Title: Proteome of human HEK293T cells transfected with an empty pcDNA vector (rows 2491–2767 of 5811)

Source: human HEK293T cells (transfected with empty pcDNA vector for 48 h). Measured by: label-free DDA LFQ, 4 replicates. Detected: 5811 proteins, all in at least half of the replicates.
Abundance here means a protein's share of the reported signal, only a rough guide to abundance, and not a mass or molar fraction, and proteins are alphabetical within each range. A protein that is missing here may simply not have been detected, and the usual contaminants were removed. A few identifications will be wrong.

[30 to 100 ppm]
sn-1-specific diacylglycerol lipase ABHD11 (ABHD11); Acyl-CoA dehydrogenase family member 11 (ACAD11); Beta-adducin (ADD2); Adenosine kinase (ADK); ADP-dependent glucokinase (ADPGK); AF4/FMR2 family member 4 (AFF4); Arf-GAP domain and FG repeat-containing protein 1 (AGFG1); Retinal dehydrogenase 2 (ALDH1A2); Dolichyl-phosphate beta-glucosyltransferase (ALG5); RNA demethylase ALKBH5 (ALKBH5); E3 ubiquitin-protein ligase AMFR (AMFR); Ankyrin-3 (ANK3); Anillin (ANLN); AP-3 complex subunit sigma-1 (AP3S1); Acylamino-acid-releasing enzyme (APEH); AT-rich interactive domain-containing protein 1B (ARID1B); ADP-ribosylation factor-like protein 6-interacting protein 1 (ARL6IP1).
Armadillo repeat-containing X-linked protein 3 (ARMCX3); Damage-control phosphatase ARMT1 (ARMT1); Phospholipid-transporting ATPase IG (ATP11C); Plasma membrane calcium-transporting ATPase 4 (ATP2B4); V-type proton ATPase subunit D (ATP6V1D); V-type proton ATPase subunit G 1 (ATP6V1G1); Aurora kinase B (AURKB); BAG family molecular chaperone regulator 3 (BAG3); Flavin reductase (NADPH) (BLVRB); BolA-like protein 3 (BOLA3); Bromodomain-containing protein 1 (BRD1); Bromodomain-containing protein 7 (BRD7); Calpain-1 catalytic subunit (CAPN1); Histone-arginine methyltransferase CARM1 (CARM1); Peripheral plasma membrane protein CASK (CASK); Coiled-coil domain-containing protein 6 (CCDC6); CD2 antigen cytoplasmic tail-binding protein 2 (CD2BP2).
Cell division cycle protein 20 homolog (CDC20); Cell division cycle-associated protein 2 (CDCA2); Sororin (CDCA5); Cyclin-dependent kinase 5 (CDK5); Threonylcarbamoyladenosine tRNA methylthiotransferase (CDKAL1); Phosphatidate cytidylyltransferase 2 (CDS2); Major centromere autoantigen B (CENPB); Ceramide synthase 6 (CERS6); Chromodomain-helicase-DNA-binding protein 7 (CHD7); Charged multivesicular body protein 1a (CHMP1A); Charged multivesicular body protein 5 (CHMP5); Protein CIP2A (CIP2A); CLIP-associating protein 1 (CLASP1); CLIP-associating protein 2 (CLASP2); Bis(monoacylglycero)phosphate synthase CLN5 (CLN5); Lipid scramblase CLPTM1L (CLPTM1L); COX assembly mitochondrial protein homolog (CMC1).
Cx9C motif-containing protein 4 (CMC4); Cap-specific mRNA (nucleoside-2'-O-)-methyltransferase 1 (CMTR1); Heme A synthase COX15 (COX15); Cytochrome c oxidase assembly protein COX20, mitochondrial (COX20); Protein disulfide isomerase CRELD2 (CRELD2); Adapter molecule crk (CRK); C-terminal-binding protein 1 (CTBP1); Cullin-5 (CUL5); ATP-dependent DNA helicase DDX31 (DDX31); Probable ATP-dependent RNA helicase DDX49 (DDX49); Sphingolipid delta(4)-desaturase DES1 (DEGS1); Dehydrogenase/reductase SDR family member 7B (DHRS7B); ATP-dependent RNA helicase DHX29 (DHX29); DnaJ homolog subfamily B member 6 (DNAJB6); DnaJ homolog subfamily C member 1 (DNAJC1); Deoxyribonuclease-2-alpha (DNASE2); 5-hydroxymethyl-dUMP N-hydrolase (DNPH1).
Dolichol-phosphate mannosyltransferase subunit 3 (DPM3); Dipeptidyl peptidase 3 (DPP3); Dihydropyrimidinase-related protein 3 (DPYSL3); Peroxisomal bifunctional enzyme (EHHADH); Histone-lysine N-methyltransferase EHMT1 (EHMT1); Histone-lysine N-methyltransferase EHMT2 (EHMT2); Translation initiation factor eIF2B subunit gamma (EIF2B3); Eukaryotic initiation factor 4A-II (EIF4A2); Eukaryotic translation initiation factor 4 gamma 3 (EIF4G3); Elongin-A (ELOA); Transcription and mRNA export factor ENY2 (ENY2); E1A-binding protein p400 (EP400); DNA excision repair protein ERCC-6-like (ERCC6L); Endoplasmic reticulum metallopeptidase 1 (ERMP1); Exonuclease 3'-5' domain-containing protein 2 (EXD2); Exocyst complex component 4 (EXOC4); FAS-associated factor 1 (FAF1).
Protein FAM3C (FAM3C); Fibronectin type-III domain-containing protein 3A (FNDC3A); Alpha-ketoglutarate-dependent dioxygenase FTO (FTO); Plasma alpha-L-fucosidase (FUCA2); UAP56-interacting factor (FYTTD1); Glutamyl-tRNA(Gln) amidotransferase subunit B, mitochondrial (GATB); Golgi-specific brefeldin A-resistance guanine nucleotide exchange factor 1 (GBF1); 2-amino-3-ketobutyrate coenzyme A ligase, mitochondrial (GCAT); Lysophospholipase D GDPD1 (GDPD1); Glycerol kinase (GK/GK3); Glutamine synthetase (GLUL); Ganglioside GM2 activator (GM2A); Mannose-1-phosphate guanylyltransferase catalytic subunit beta (GMPPB); Guanine nucleotide-binding protein subunit beta-4 (GNB4); Guanine nucleotide-binding protein-like 1 (GNL1); Golgin subfamily A member 4 (GOLGA4); Golgi membrane protein 1 (GOLM1).
Golgi SNAP receptor complex member 1 (GOSR1); G patch domain-containing protein 8 (GPATCH8); Alanine aminotransferase 2 (GPT2); 5-taurinomethyluridine-[tRNA] synthase subunit GTPB3, mitochondrial (GTPBP3); Histone H2B type 3-B (H2BC26); Haloacid dehalogenase-like hydrolase domain-containing protein 3 (HDHD3); Heme-binding protein 2 (HEBP2); Huntingtin-interacting protein 1 (HIP1); Putative heat shock protein HSP 90-beta 4 (HSP90AB4P); Scaffold protein ILK (ILK); Inosine-5'-monophosphate dehydrogenase 1 (IMPDH1); Kinesin-like protein KIF14 (KIF14); Kinesin-like protein KIF2C (KIF2C); Kinesin-like protein KIFC1 (KIFC1); Kinesin light chain 2 (KLC2); Importin subunit alpha-5 (KPNA1); Ragulator complex protein LAMTOR2 (LAMTOR2).
Ragulator complex protein LAMTOR3 (LAMTOR3); Plastin-2 (LCP1); LEM domain-containing protein 2 (LEMD2); RNA polymerase-associated protein LEO1 (LEO1); Lysosomal acid lipase/cholesteryl ester hydrolase (LIPA); Lethal(2) giant larvae protein homolog 1 (LLGL1); Putative RNA-binding protein Luc7-like 1 (LUC7L); Leucine zipper protein 1 (LUZP1); Acyl-protein thioesterase 2 (LYPLA2); m-AAA protease-interacting protein 1, mitochondrial (MAIP1); Protein MAK16 homolog (MAK16); Microtubule-associated protein 1 light chain 3 beta (MAP1LC3B/MAP1LC3B2/MAP1LC3A); Multiple coagulation factor deficiency protein 2 (MCFD2); Calcium uniporter protein, mitochondrial (MCU); Mediator of RNA polymerase II transcription subunit 1 (MED1); 7SK snRNA methylphosphate capping enzyme (MEPCE); Protein MGARP (MGARP).
Glutathione S-transferase 3, mitochondrial (MGST3); Calcium uptake protein 1, mitochondrial (MICU1); Calcium uptake protein 2, mitochondrial (MICU2); Multiple myeloma tumor-associated protein 2 (MMTAG2); MOB kinase activator 1A (MOB1A/MOB1B); Mannose-6-phosphate isomerase (MPI); Large ribosomal subunit protein uL18m (MRPL18); Small ribosomal subunit protein uS12m (MRPS12); ATP synthase F(0) complex subunit a (MT-ATP6); N-alpha-acetyltransferase 25, NatB auxiliary subunit (NAA25); NEDD8-activating enzyme E1 regulatory subunit (NAE1); Complex I intermediate-associated protein 30, mitochondrial (NDUFAF1); NADH dehydrogenase [ubiquinone] 1 beta subcomplex subunit 3 (NDUFB3); NADH dehydrogenase [ubiquinone] 1 beta subcomplex subunit 5, mitochondrial (NDUFB5); Nectin-2 (NECTIN2); Negative elongation factor A (NELFA); NIF3-like protein 1 (NIF3L1).
Nucleoside diphosphate kinase, mitochondrial (NME4); RNA-binding protein NOB1 (NOB1); Nucleolar MIF4G domain-containing protein 1 (NOM1); RNA-binding protein Nova-2 (NOVA2); Tudor-interacting repair regulator protein (NUDT16L1); Protein numb homolog (NUMB); Nucleolar and spindle-associated protein 1 (NUSAP1); Occludin (OCLN); Origin recognition complex subunit 4 (ORC4); Oxysterol-binding protein-related protein 11 (OSBPL11); Prolyl 4-hydroxylase subunit alpha-2 (P4HA2); Bifunctional 3'-phosphoadenosine 5'-phosphosulfate synthase 1 (PAPSS1); Protein PAT1 homolog 1 (PATL1); Lymphokine-activated killer T-cell-originated protein kinase (PBK); Pre-mRNA cleavage complex 2 protein Pcf11 (PCF11); Programmed cell death protein 10 (PDCD10); Pyruvate dehydrogenase phosphatase regulatory subunit, mitochondrial (PDPR).
Pyridoxal-dependent decarboxylase domain-containing protein 1 (PDXDC1); Phosphorylated adapter RNA export protein (PHAX); PHD finger protein 14 (PHF14); Phosphatidylinositol 4-kinase type 2-alpha (PI4K2A); Phosphatidylinositol 4-kinase alpha (PI4KA); GPI-anchor transamidase component PIGT (PIGT); PIN2/TERF1-interacting telomerase inhibitor 1 (PINX1); Phosphatidylinositol 5-phosphate 4-kinase type-2 gamma (PIP4K2C); DNA-directed RNA polymerase I subunit RPA43 (POLR1F); DNA-directed RNA polymerase II subunit RPB9 (POLR2I); Protein phosphatase methylesterase 1 (PPME1); Protein phosphatase inhibitor 2 (PPP1R2/PPP1R2B); Protein phosphatase 3 catalytic subunit alpha (PPP3CA); PRA1 family protein 2 (PRAF2); Proline-rich protein PRCC (PRCC); Prolyl endopeptidase-like (PREPL); DNA primase small subunit (PRIM1).
Protein kinase C iota type (PRKCI); Interferon-inducible double-stranded RNA-dependent protein kinase activator A (PRKRA); Protein arginine N-methyltransferase 3 (PRMT3); Mitochondrial ribonuclease P catalytic subunit (PRORP); Protein PRRC1 (PRRC1); Protein PRRC2B (PRRC2B); Polypyrimidine tract-binding protein 3 (PTBP3); Tyrosine-protein phosphatase non-receptor type 13 (PTPN13); Putative peptidyl-tRNA hydrolase PTRHD1 (PTRHD1); Dihydropteridine reductase (QDPR); Glutamyl-tRNA(Gln) amidotransferase subunit A, mitochondrial (QRSL1); Ras-related protein Rab-23 (RAB23); Ras-related protein Rab-4A (RAB4A); Ras-related protein Rab-5B (RAB5B); E3 ubiquitin-protein ligase RAD18 (RAD18); Rap1 GTPase-GDP dissociation stimulator 1 (RAP1GDS1); Retinoblastoma-binding protein 5 (RBBP5).
Recombining binding protein suppressor of hairless (RBPJ); GTP-binding protein Rheb (RHEB); mRNA cap guanine-N(7) methyltransferase (RNMT); Reactive oxygen species modulator 1 (ROMO1); Protein XRP2 (RP2); RUN and FYVE domain-containing protein 1 (RUFY1); Splicing factor, arginine/serine-rich 19 (SCAF1); SR-related and CTD-associated factor 8 (SCAF8); N-terminal kinase-like protein (SCYL1); Splicing regulator SDE2 (SDE2); Signal peptidase complex catalytic subunit SEC11A (SEC11A); Protein transport protein Sec23B (SEC23B); Protein transport protein Sec24A (SEC24A); Protein transport protein Sec61 subunit gamma (SEC61G); Selenide, water dikinase 1 (SEPHS1); Septin-6 (SEPTIN6); Histone-lysine N-methyltransferase SETD2 (SETD2).
Adapter SH3BGRL (SH3BGRL); Proton-coupled zinc antiporter SLC30A1 (SLC30A1); Proton-coupled zinc antiporter SLC30A9, mitochondrial (SLC30A9); Zinc transporter ZIP10 (SLC39A10); Anion exchange protein 2 (SLC4A2); Pre-mRNA-splicing factor SLU7 (SLU7); Structural maintenance of chromosomes protein 6 (SMC6); Synaptosomal-associated protein 29 (SNAP29); Sorting nexin-3 (SNX3); Splicing regulatory glutamine/lysine-rich protein 1 (SREK1); Serum response factor-binding protein 1 (SRFBP1); Signal recognition particle 19 kDa protein (SRP19); Serine/arginine-rich splicing factor 4 (SRSF4); Signal transducing adapter molecule 1 (STAM); Striatin-3 (STRN3); Syntaxin-18 (STX18); Syntaxin-binding protein 1 (STXBP1).
SUN domain-containing protein 1 (SUN1); Nesprin-2 (SYNE2); TBC1 domain family member 10B (TBC1D10B); TBC1 domain family member 15 (TBC1D15); Ribosome quality control complex subunit TCF25 (TCF25); Dimethyladenosine transferase 2, mitochondrial (TFB2M); THUMP domain-containing protein 1 (THUMPD1); Mitochondrial import inner membrane translocase subunit Tim17-B (TIMM17B); Transmembrane emp24 domain-containing protein 1 (TMED1); Transmembrane protein 11, mitochondrial (TMEM11); Putative divalent cation/proton antiporter TMEM165 (TMEM165); Transmembrane protein 41B (TMEM41B); Transmembrane and ubiquitin-like domain-containing protein 1 (TMUB1); Protein disulfide-isomerase TMX3 (TMX3); Target of EGR1 protein 1 (TOE1); Thyroid receptor-interacting protein 11 (TRIP11); Telomerase RNA component interacting RNase (TRIR).
Tubulin beta-6 chain (TUBB6); Ubiquitin-associated protein 2 (UBAP2); Ubiquitin-conjugating enzyme E2 T (UBE2T); Ubiquitin-conjugating enzyme E2 variant 2 (UBE2V2); Ubiquitin conjugation factor E4 A (UBE4A); Ufm1-specific protease 2 (UFSP2); Vesicle-associated membrane protein 3 (VAMP3); Vitamin K epoxide reductase complex subunit 1 (VKORC1); WW domain-containing adapter protein with coiled-coil (WAC); Tryptophan--tRNA ligase, mitochondrial (WARS2); WD repeat and FYVE domain-containing protein 1 (WDFY1); Wolframin (WFS1); Tyrosine-protein kinase Yes (YES1); 3'-5' RNA helicase YTHDC2 (YTHDC2); YTH domain-containing family protein 3 (YTHDF3); Transcriptional repressor protein YY1 (YY1); Transcriptional regulator Kaiso (ZBTB33).
Zinc finger CCCH-type antiviral protein 1-like (ZC3HAV1L); MYND-type zinc finger-containing chromatin reader ZMYND8 (ZMYND8); Zinc finger protein 106 (ZNF106); Zinc finger protein 384 (ZNF384); Zinc finger protein ZPR1 (ZPR1).